# UBE2G2 (E2 ubiquitin-conjugating enzyme) in Sus scrofa

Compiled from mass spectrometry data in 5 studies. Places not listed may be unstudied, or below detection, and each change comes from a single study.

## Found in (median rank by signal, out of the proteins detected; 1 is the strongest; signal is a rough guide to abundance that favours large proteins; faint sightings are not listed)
* pancreas [#2300 of 6500 (2 studies, 1500 to 3200)]
* liver [#2400 of 5600 (1 study)]
* pancreatic ductal organoids [#3200 of 8300 (1 study)]
* lung [#2600 of 4600 (1 study)]